**Pcnx3 (Pecanex-like protein), Rattus norvegicus**

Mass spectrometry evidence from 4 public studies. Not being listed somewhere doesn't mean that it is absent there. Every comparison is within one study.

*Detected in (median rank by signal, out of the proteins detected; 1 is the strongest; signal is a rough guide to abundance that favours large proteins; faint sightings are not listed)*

- frontal cortex  no. 2800 of 6700 (1 study)
- liver  no. 2400 of 4100 (1 study)
- INS-1E cells  no. 6200 of 10000 (1 study)

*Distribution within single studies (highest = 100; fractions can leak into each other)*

- fractions of INS-1E cells: nucleus 100, membranes 55, whole 32

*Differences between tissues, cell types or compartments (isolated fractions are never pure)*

- Rattus norvegicus INS-1E cells; nucleus vs total lysate: 2.8-fold higher (n=3)

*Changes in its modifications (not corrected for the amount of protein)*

- S171 phosphorylation (D3ZSQ1): rat cardiac cells in an in vitro model of myocardial hypertrophy and fibrosis; myocardial hypertrophy and fibrosis model vs control: 5-fold higher (n=3)